**DG 16:1_22:6**

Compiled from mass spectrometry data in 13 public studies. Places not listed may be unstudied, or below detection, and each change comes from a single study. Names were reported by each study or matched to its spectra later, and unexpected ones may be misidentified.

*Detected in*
* liver (Mus musculus)	5 studies
* liver tumor (Mus musculus)	2 studies
* subcutaneous adipose tissue (Homo sapiens)	1 study
* visceral adipose tissue (Homo sapiens)	1 study
* A549 cells (Homo sapiens)	1 study
* brown adipose tissue (Mus musculus)	1 study
* ear skin (Mus musculus)	1 study
* white adipose tissue (Mus musculus)	1 study
* adipose tissue (Mus musculus)	1 study
* white adipose tissue (Myotis lucifugus)	1 study

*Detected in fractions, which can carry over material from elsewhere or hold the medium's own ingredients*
* SH-SY5Y cells, endolysosomes (Homo sapiens)	1 study

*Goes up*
* doxycycline vs no doxycycline, luciferase construct — human A549 lung cancer cells with doxycycline-inducible NRF2 shRNA and rescue construct — 1.6× (n=4)
* trans-fat diet vs control diet, 8 weeks — liver of male C57BL/6 mice at 8 weeks of diet — 2.8× (n=6)
* trans-fat diet vs control diet, 24 weeks — liver of male C57BL/6 mice at 24 weeks of diet — 4.2× (n=6)
* LPS (5 h) vs vehicle — liver of pregnant mice at gestational day 17 — 1.7× (n=7)
* ethanol binge (5 g/kg, 9 h) vs saline, fat-1 mice on a high-fat diet — liver of female fat-1 transgenic mice fed a high-fat diet — 1.8× (n=7)

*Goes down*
* NRF2 Neh4,5 mutant vs luciferase construct, both with doxycycline — human A549 lung cancer cells with doxycycline-inducible NRF2 shRNA and rescue construct — 1.8× (n=4)